**Escherichia coli mtlR – Mannitol operon repressor**

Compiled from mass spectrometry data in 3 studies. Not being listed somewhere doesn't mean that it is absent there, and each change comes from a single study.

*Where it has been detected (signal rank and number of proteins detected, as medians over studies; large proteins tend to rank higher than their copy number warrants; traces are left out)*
biofilm; #1700 of 2500 (1 study)

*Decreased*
Escherichia coli K-12 cells | valine added vs no addition, editing-deficient IleRS | quantified only in ed blank (n=4)
Escherichia coli ATCC 25922 grown to early stationary phase in Mueller-Hinton broth | nitroxoline-resistant mutant M1 vs wild type | 5.2× (n=4)